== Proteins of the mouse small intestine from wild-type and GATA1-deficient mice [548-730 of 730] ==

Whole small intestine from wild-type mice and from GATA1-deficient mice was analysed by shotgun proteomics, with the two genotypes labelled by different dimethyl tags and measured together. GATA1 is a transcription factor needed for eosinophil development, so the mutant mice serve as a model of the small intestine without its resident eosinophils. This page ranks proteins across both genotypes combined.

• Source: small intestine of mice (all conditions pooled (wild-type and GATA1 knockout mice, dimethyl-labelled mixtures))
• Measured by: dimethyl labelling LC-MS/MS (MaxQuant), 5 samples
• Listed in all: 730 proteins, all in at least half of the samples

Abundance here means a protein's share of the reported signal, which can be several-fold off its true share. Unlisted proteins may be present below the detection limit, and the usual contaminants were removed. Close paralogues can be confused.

{"Symbol": "Dpysl3", "Name": "Dihydropyrimidinase-related protein 3", "Abundance (ppm)": 130}
{"Symbol": "Tmem14c", "Name": "Transmembrane protein 14C", "Abundance (ppm)": 130}
{"Symbol": "Gcn1", "Name": "Stalled ribosome sensor GCN1", "Abundance (ppm)": 130}
{"Symbol": "Hnrnpc", "Name": "Heterogeneous nuclear ribonucleoproteins C1/C2", "Abundance (ppm)": 130}
{"Symbol": "Prkacb/Prkaca", "Name": "cAMP-dependent protein kinase catalytic subunit beta", "Abundance (ppm)": 120}
{"Symbol": "Anxa1", "Name": "Annexin A1", "Abundance (ppm)": 120}
{"Symbol": "Psma7", "Name": "Proteasome subunit alpha type-7", "Abundance (ppm)": 120}
{"Symbol": "Ppp2r1a", "Name": "Serine/threonine-protein phosphatase 2A 65 kDa regulatory subunit A alpha isoform", "Abundance (ppm)": 120}
{"Symbol": "Atp2b4/Atp2b1", "Name": "Plasma membrane calcium-transporting ATPase 4", "Abundance (ppm)": 120}
{"Symbol": "Pccb", "Name": "Propionyl-CoA carboxylase beta chain, mitochondrial", "Abundance (ppm)": 120}
{"Symbol": "Adk", "Name": "Adenosine kinase", "Abundance (ppm)": 120}
{"Symbol": "Pgp", "Name": "Glycerol-3-phosphate phosphatase", "Abundance (ppm)": 120}
{"Symbol": "Dcn", "Name": "Decorin", "Abundance (ppm)": 120}
{"Symbol": "Abhd14b", "Name": "Putative protein-lysine deacylase ABHD14B", "Abundance (ppm)": 120}
{"Symbol": "Lman2", "Name": "Vesicular integral-membrane protein VIP36", "Abundance (ppm)": 120}
{"Symbol": "Ces1e", "Name": "Carboxylesterase 1E", "Abundance (ppm)": 120}
{"Symbol": "Actr2", "Name": "Actin-related protein 2", "Abundance (ppm)": 120}
{"Symbol": "Atp13a1", "Name": "Endoplasmic reticulum transmembrane helix translocase", "Abundance (ppm)": 120}
{"Symbol": "Mapk3", "Name": "Mitogen-activated protein kinase 3", "Abundance (ppm)": 110}
{"Symbol": "Casp7", "Name": "Caspase-7", "Abundance (ppm)": 110}
{"Symbol": "Col1a1", "Name": "Collagen alpha-1(I) chain", "Abundance (ppm)": 110}
{"Symbol": "Mrps27", "Name": "Small ribosomal subunit protein mS27", "Abundance (ppm)": 110}
{"Symbol": "Pgm5", "Name": "Phosphoglucomutase-like protein 5", "Abundance (ppm)": 110}
{"Symbol": "Eif3i", "Name": "Eukaryotic translation initiation factor 3 subunit I", "Abundance (ppm)": 110}
{"Symbol": "Ganab", "Name": "Neutral alpha-glucosidase AB", "Abundance (ppm)": 110}
{"Symbol": "Lgals3bp", "Name": "Galectin-3-binding protein", "Abundance (ppm)": 110}
{"Symbol": "Sec31a", "Name": "Protein transport protein Sec31A", "Abundance (ppm)": 110}
{"Symbol": "Sf3b1", "Name": "Splicing factor 3B subunit 1", "Abundance (ppm)": 110}
{"Symbol": "Msn", "Name": "Moesin", "Abundance (ppm)": 110}
{"Symbol": "Marcks", "Name": "Myristoylated alanine-rich C-kinase substrate", "Abundance (ppm)": 110}
{"Symbol": "Txndc12", "Name": "Thioredoxin domain-containing protein 12", "Abundance (ppm)": 100}
{"Symbol": "Gspt2/Gspt1", "Name": "Eukaryotic peptide chain release factor GTP-binding subunit ERF3B", "Abundance (ppm)": 100}
{"Symbol": "Mlec", "Name": "Malectin", "Abundance (ppm)": 100}
{"Symbol": "Pcyt1a/Pcyt1b", "Name": "Choline-phosphate cytidylyltransferase A", "Abundance (ppm)": 100}
{"Symbol": "Hspa2", "Name": "Heat shock-related 70 kDa protein 2", "Abundance (ppm)": 100}
{"Symbol": "Eci3/Eci2", "Name": "Enoyl-CoA delta isomerase 3, peroxisomal", "Abundance (ppm)": 100}
{"Symbol": "Top2a/Top2b", "Name": "DNA topoisomerase 2-alpha", "Abundance (ppm)": 100}
{"Symbol": "Mug1/Mug2", "Name": "Murinoglobulin-1", "Abundance (ppm)": 100}
{"Symbol": "Srp54", "Name": "Signal recognition particle subunit SRP54", "Abundance (ppm)": 99}
{"Symbol": "Cyfip2/Cyfip1", "Name": "Cytoplasmic FMR1-interacting protein 2", "Abundance (ppm)": 98}
{"Symbol": "Rpsa", "Name": "Small ribosomal subunit protein uS2", "Abundance (ppm)": 98}
{"Symbol": "Atp5mg", "Name": "ATP synthase F(0) complex subunit g, mitochondrial", "Abundance (ppm)": 97}
{"Symbol": "Pcca", "Name": "Propionyl-CoA carboxylase alpha chain, mitochondrial", "Abundance (ppm)": 97}
{"Symbol": "Krt18", "Name": "Keratin, type I cytoskeletal 18", "Abundance (ppm)": 97}
{"Symbol": "Aimp1", "Name": "Aminoacyl tRNA synthase complex-interacting multifunctional protein 1", "Abundance (ppm)": 94}
{"Symbol": "Serbp1", "Name": "SERPINE1 mRNA-binding protein 1", "Abundance (ppm)": 94}
{"Symbol": "Zmpste24", "Name": "CAAX prenyl protease 1 homolog", "Abundance (ppm)": 94}
{"Symbol": "Aprt", "Name": "Adenine phosphoribosyltransferase", "Abundance (ppm)": 93}
{"Symbol": "Kars1", "Name": "Lysine--tRNA ligase", "Abundance (ppm)": 93}
{"Symbol": "Hsd17b2", "Name": "Estradiol 17-beta-dehydrogenase 2", "Abundance (ppm)": 93}
{"Symbol": "Add3", "Name": "Gamma-adducin", "Abundance (ppm)": 92}
{"Symbol": "Gstk1", "Name": "Glutathione S-transferase kappa 1", "Abundance (ppm)": 91}
{"Symbol": "Rplp0", "Name": "Large ribosomal subunit protein uL10", "Abundance (ppm)": 91}
{"Symbol": "Psmb1", "Name": "Proteasome subunit beta type-1", "Abundance (ppm)": 91}
{"Symbol": "Clca4a", "Name": "Calcium-activated chloride channel regulator 4A", "Abundance (ppm)": 90}
{"Symbol": "Slc27a4", "Name": "Long-chain fatty acid transport protein 4", "Abundance (ppm)": 90}
{"Symbol": "Vwa8", "Name": "von Willebrand factor A domain-containing protein 8", "Abundance (ppm)": 90}
{"Symbol": "Ivd", "Name": "Isovaleryl-CoA dehydrogenase, mitochondrial", "Abundance (ppm)": 90}
{"Symbol": "Timm50", "Name": "Mitochondrial import inner membrane translocase subunit TIM50", "Abundance (ppm)": 88}
{"Symbol": "Tcea1", "Name": "Transcription elongation factor A protein 1", "Abundance (ppm)": 88}
{"Symbol": "Ndufc2", "Name": "NADH dehydrogenase [ubiquinone] 1 subunit C2", "Abundance (ppm)": 86}
{"Symbol": "Cpne3", "Name": "Copine-3", "Abundance (ppm)": 86}
{"Symbol": "Nop56", "Name": "Nucleolar protein 56", "Abundance (ppm)": 86}
{"Symbol": "Dhx15", "Name": "ATP-dependent RNA helicase DHX15", "Abundance (ppm)": 85}
{"Symbol": "Sarnp", "Name": "SAP domain-containing ribonucleoprotein", "Abundance (ppm)": 85}
{"Symbol": "Gpat3", "Name": "Glycerol-3-phosphate acyltransferase 3", "Abundance (ppm)": 83}
{"Symbol": "Sf3a3", "Name": "Splicing factor 3A subunit 3", "Abundance (ppm)": 82}
{"Symbol": "Hspa1a/Hspa1b", "Name": "Heat shock 70 kDa protein 1A", "Abundance (ppm)": 82}
{"Symbol": "Npepl1", "Name": "Probable aminopeptidase NPEPL1", "Abundance (ppm)": 81}
{"Symbol": "Alyref/Alyref2", "Name": "THO complex subunit 4", "Abundance (ppm)": 81}
{"Symbol": "G6pdx", "Name": "Glucose-6-phosphate 1-dehydrogenase X", "Abundance (ppm)": 80}
{"Symbol": "Mmut", "Name": "Methylmalonyl-CoA mutase, mitochondrial", "Abundance (ppm)": 80}
{"Symbol": "Trim28", "Name": "Transcription intermediary factor 1-beta", "Abundance (ppm)": 80}
{"Symbol": "Papss1", "Name": "Bifunctional 3'-phosphoadenosine 5'-phosphosulfate synthase 1", "Abundance (ppm)": 79}
{"Symbol": "Eif3h", "Name": "Eukaryotic translation initiation factor 3 subunit H", "Abundance (ppm)": 78}
{"Symbol": "Hnf4g/Hnf4a", "Name": "Hepatocyte nuclear factor 4-gamma", "Abundance (ppm)": 78}
{"Symbol": "Nlrp6", "Name": "NACHT, LRR and PYD domains-containing protein 6", "Abundance (ppm)": 77}
{"Symbol": "Psmc4", "Name": "26S proteasome regulatory subunit 6B", "Abundance (ppm)": 77}
{"Symbol": "Pcbp1/Pcbp2", "Name": "Poly(rC)-binding protein 1", "Abundance (ppm)": 76}
{"Symbol": "Upp1", "Name": "Uridine phosphorylase 1", "Abundance (ppm)": 74}
{"Symbol": "Hnrnpab", "Name": "Heterogeneous nuclear ribonucleoprotein A/B", "Abundance (ppm)": 73}
{"Symbol": "Lrp1", "Name": "Prolow-density lipoprotein receptor-related protein 1", "Abundance (ppm)": 70}
{"Symbol": "Acsf2", "Name": "Medium-chain acyl-CoA ligase ACSF2, mitochondrial", "Abundance (ppm)": 69}
{"Symbol": "Hck/Src/Lyn/…", "Name": "Tyrosine-protein kinase HCK", "Abundance (ppm)": 68}
{"Symbol": "Atp2a3/Atp2a1", "Name": "Sarcoplasmic/endoplasmic reticulum calcium ATPase 3", "Abundance (ppm)": 68}
{"Symbol": "Eprs1", "Name": "Bifunctional glutamate/proline--tRNA ligase", "Abundance (ppm)": 67}
{"Symbol": "Isoc1", "Name": "Isochorismatase domain-containing protein 1", "Abundance (ppm)": 67}
{"Symbol": "Slc25a13", "Name": "Electrogenic aspartate/glutamate antiporter SLC25A13, mitochondrial", "Abundance (ppm)": 67}
{"Symbol": "Cbr1/Cbr3", "Name": "Carbonyl reductase [NADPH] 1", "Abundance (ppm)": 67}
{"Symbol": "Hyou1", "Name": "Hypoxia up-regulated protein 1", "Abundance (ppm)": 66}
{"Symbol": "Hars1", "Name": "Histidine--tRNA ligase, cytoplasmic", "Abundance (ppm)": 66}
{"Symbol": "Tbcb", "Name": "Tubulin-folding cofactor B", "Abundance (ppm)": 64}
{"Symbol": "Sfpq", "Name": "Splicing factor, proline- and glutamine-rich", "Abundance (ppm)": 63}
{"Symbol": "Lonp1", "Name": "Lon protease homolog, mitochondrial", "Abundance (ppm)": 63}
{"Symbol": "Golga4", "Name": "Golgin subfamily A member 4", "Abundance (ppm)": 62}
{"Symbol": "Itga6", "Name": "Integrin alpha-6", "Abundance (ppm)": 60}
{"Symbol": "Srsf5", "Name": "Serine/arginine-rich splicing factor 5", "Abundance (ppm)": 60}
{"Symbol": "Ptma", "Name": "Prothymosin alpha", "Abundance (ppm)": 59}
{"Symbol": "Ddx46", "Name": "Probable ATP-dependent RNA helicase DDX46", "Abundance (ppm)": 59}
{"Symbol": "Prph", "Name": "Peripherin", "Abundance (ppm)": 58}
{"Symbol": "Cct4", "Name": "T-complex protein 1 subunit delta", "Abundance (ppm)": 58}
{"Symbol": "Lama5", "Name": "Laminin subunit alpha-5", "Abundance (ppm)": 57}
{"Symbol": "Snrnp70", "Name": "U1 small nuclear ribonucleoprotein 70 kDa", "Abundance (ppm)": 57}
{"Symbol": "Emc7", "Name": "Endoplasmic reticulum membrane protein complex subunit 7", "Abundance (ppm)": 56}
{"Symbol": "Adss2", "Name": "Adenylosuccinate synthetase isozyme 2", "Abundance (ppm)": 56}
{"Symbol": "Ehd1/Ehd3", "Name": "EH domain-containing protein 1", "Abundance (ppm)": 56}
{"Symbol": "Prpf8", "Name": "Pre-mRNA-processing-splicing factor 8", "Abundance (ppm)": 56}
{"Symbol": "Dpep1", "Name": "Dipeptidase 1", "Abundance (ppm)": 55}
{"Symbol": "Tcerg1", "Name": "Transcription elongation regulator 1", "Abundance (ppm)": 55}
{"Symbol": "Armc8", "Name": "Armadillo repeat-containing protein 8", "Abundance (ppm)": 55}
{"Symbol": "Usp47", "Name": "Ubiquitin carboxyl-terminal hydrolase 47", "Abundance (ppm)": 54}
{"Symbol": "Heph", "Name": "Hephaestin", "Abundance (ppm)": 54}
{"Symbol": "Col6a5", "Name": "Collagen alpha-5(VI) chain", "Abundance (ppm)": 53}
{"Symbol": "Rps15a", "Name": "Small ribosomal subunit protein uS8", "Abundance (ppm)": 53}
{"Symbol": "Vps4a/Vps4b/Fignl1", "Name": "Vacuolar protein sorting-associated protein 4A", "Abundance (ppm)": 53}
{"Symbol": "Rer1", "Name": "Protein RER1", "Abundance (ppm)": 53}
{"Symbol": "Gstm6", "Name": "Glutathione S-transferase Mu 6", "Abundance (ppm)": 53}
{"Symbol": "Ndufa10", "Name": "NADH dehydrogenase [ubiquinone] 1 alpha subcomplex subunit 10, mitochondrial", "Abundance (ppm)": 53}
{"Symbol": "Ech1", "Name": "Delta(3,5)-Delta(2,4)-dienoyl-CoA isomerase, mitochondrial", "Abundance (ppm)": 53}
{"Symbol": "Lonp2", "Name": "Lon protease homolog 2, peroxisomal", "Abundance (ppm)": 52}
{"Symbol": "Asns", "Name": "Asparagine synthetase [glutamine-hydrolyzing]", "Abundance (ppm)": 52}
{"Symbol": "Aldoc", "Name": "Fructose-bisphosphate aldolase C", "Abundance (ppm)": 51}
{"Symbol": "Snx7", "Name": "Sorting nexin-7", "Abundance (ppm)": 51}
{"Symbol": "Snrpf", "Name": "Small nuclear ribonucleoprotein F", "Abundance (ppm)": 51}
{"Symbol": "Gfm1", "Name": "Elongation factor G, mitochondrial", "Abundance (ppm)": 50}
{"Symbol": "Samhd1", "Name": "Deoxynucleoside triphosphate triphosphohydrolase SAMHD1", "Abundance (ppm)": 50}
{"Symbol": "Ist1", "Name": "IST1 homolog", "Abundance (ppm)": 49}
{"Symbol": "Ddx39b/Ddx39a", "Name": "Spliceosome RNA helicase Ddx39b", "Abundance (ppm)": 48}
{"Symbol": "Cryl1", "Name": "Lambda-crystallin homolog", "Abundance (ppm)": 47}
{"Symbol": "Nsf", "Name": "Vesicle-fusing ATPase", "Abundance (ppm)": 47}
{"Symbol": "Hdhd2", "Name": "Haloacid dehalogenase-like hydrolase domain-containing protein 2", "Abundance (ppm)": 46}
{"Symbol": "Sptlc2", "Name": "Serine palmitoyltransferase 2", "Abundance (ppm)": 46}
{"Symbol": "Dars1", "Name": "Aspartate--tRNA ligase, cytoplasmic", "Abundance (ppm)": 45}
{"Symbol": "Hdhd3", "Name": "Haloacid dehalogenase-like hydrolase domain-containing protein 3", "Abundance (ppm)": 45}
{"Symbol": "Nsun2", "Name": "RNA cytosine C(5)-methyltransferase NSUN2", "Abundance (ppm)": 43}
{"Symbol": "Suclg1", "Name": "Succinate--CoA ligase [ADP/GDP-forming] subunit alpha, mitochondrial", "Abundance (ppm)": 41}
{"Symbol": "Eef1d", "Name": "Elongation factor 1-delta", "Abundance (ppm)": 41}
{"Symbol": "Hnrnpm", "Name": "Heterogeneous nuclear ribonucleoprotein M", "Abundance (ppm)": 40}
{"Symbol": "Rmdn3", "Name": "Regulator of microtubule dynamics protein 3", "Abundance (ppm)": 39}
{"Symbol": "Lrba", "Name": "Lipopolysaccharide-responsive and beige-like anchor protein", "Abundance (ppm)": 39}
{"Symbol": "Crym", "Name": "Ketimine reductase mu-crystallin", "Abundance (ppm)": 39}
{"Symbol": "Flii", "Name": "Protein flightless-1 homolog", "Abundance (ppm)": 38}
{"Symbol": "Galnt7", "Name": "N-acetylgalactosaminyltransferase 7", "Abundance (ppm)": 38}
{"Symbol": "Enpep", "Name": "Glutamyl aminopeptidase", "Abundance (ppm)": 38}
{"Symbol": "Slc25a24", "Name": "Mitochondrial adenyl nucleotide antiporter SLC25A24", "Abundance (ppm)": 37}
{"Symbol": "Rab10", "Name": "Ras-related protein Rab-10", "Abundance (ppm)": 37}
{"Symbol": "Dnm1l", "Name": "Dynamin-1-like protein", "Abundance (ppm)": 37}
{"Symbol": "Clint1", "Name": "Clathrin interactor 1", "Abundance (ppm)": 37}
{"Symbol": "Csde1", "Name": "Cold shock domain-containing protein E1", "Abundance (ppm)": 37}
{"Symbol": "Pklr", "Name": "Pyruvate kinase PKLR", "Abundance (ppm)": 36}
{"Symbol": "Eif4g2", "Name": "Eukaryotic translation initiation factor 4 gamma 2", "Abundance (ppm)": 35}
{"Symbol": "Drg1", "Name": "Developmentally-regulated GTP-binding protein 1", "Abundance (ppm)": 34}
{"Symbol": "Tnpo2/Tnpo1", "Name": "Transportin-2", "Abundance (ppm)": 33}
{"Symbol": "Ptpn6", "Name": "Tyrosine-protein phosphatase non-receptor type 6", "Abundance (ppm)": 33}
{"Symbol": "Rigi", "Name": "Antiviral innate immune response receptor RIG-I", "Abundance (ppm)": 32}
{"Symbol": "Pxn", "Name": "Paxillin", "Abundance (ppm)": 31}
{"Symbol": "Casp8", "Name": "Caspase-8", "Abundance (ppm)": 30}
{"Symbol": "Phb2", "Name": "Prohibitin-2", "Abundance (ppm)": 30}
{"Symbol": "Ecpas", "Name": "Proteasome adapter and scaffold protein ECM29", "Abundance (ppm)": 29}
{"Symbol": "Tpp2", "Name": "Tripeptidyl-peptidase 2", "Abundance (ppm)": 29}
{"Symbol": "U2surp", "Name": "U2 snRNP-associated SURP motif-containing protein", "Abundance (ppm)": 29}
{"Symbol": "Prkcsh", "Name": "Glucosidase 2 subunit beta", "Abundance (ppm)": 28}
{"Symbol": "Rplp2", "Name": "Large ribosomal subunit protein P2", "Abundance (ppm)": 26}
{"Symbol": "Slc2a2", "Name": "Solute carrier family 2, facilitated glucose transporter member 2", "Abundance (ppm)": 25}
{"Symbol": "Hmgn5", "Name": "High mobility group nucleosome-binding domain-containing protein 5", "Abundance (ppm)": 25}
{"Symbol": "Atp5if1", "Name": "ATPase inhibitor, mitochondrial", "Abundance (ppm)": 24}
{"Symbol": "Arl1", "Name": "ADP-ribosylation factor-like protein 1", "Abundance (ppm)": 23}
{"Symbol": "Iars1", "Name": "Isoleucine--tRNA ligase, cytoplasmic", "Abundance (ppm)": 23}
{"Symbol": "Golph3l/Golph3", "Name": "Golgi phosphoprotein 3-like", "Abundance (ppm)": 23}
{"Symbol": "Farsa", "Name": "Phenylalanine--tRNA ligase alpha subunit", "Abundance (ppm)": 22}
{"Symbol": "Ptges2", "Name": "Prostaglandin E synthase 2", "Abundance (ppm)": 21}
{"Symbol": "Ankfy1", "Name": "Rabankyrin-5", "Abundance (ppm)": 21}
{"Symbol": "Ilf3/Strbp", "Name": "Interleukin enhancer-binding factor 3", "Abundance (ppm)": 20}
{"Symbol": "Lrrc47", "Name": "Leucine-rich repeat-containing protein 47", "Abundance (ppm)": 19}
{"Symbol": "D2hgdh", "Name": "D-2-hydroxyglutarate dehydrogenase, mitochondrial", "Abundance (ppm)": 19}
{"Symbol": "Apoa4", "Name": "Apolipoprotein A-IV", "Abundance (ppm)": 19}
{"Symbol": "Cyp4f13", "Name": "Cytochrome P450 CYP4F13", "Abundance (ppm)": 18}
{"Symbol": "Tgfbi", "Name": "Transforming growth factor-beta-induced protein ig-h3", "Abundance (ppm)": 16}
{"Symbol": "Mybbp1a", "Name": "Myb-binding protein 1A", "Abundance (ppm)": 16}
{"Symbol": "Basp1", "Name": "Brain acid soluble protein 1", "Abundance (ppm)": 9.8}
{"Symbol": "Cyp2j5", "Name": "Cytochrome P450 2J5", "Abundance (ppm)": 8.8}
{"Symbol": "Capn2", "Name": "Calpain-2 catalytic subunit", "Abundance (ppm)": 8.3}
{"Symbol": "Ildr2", "Name": "Immunoglobulin-like domain-containing receptor 2", "Abundance (ppm)": 0.89}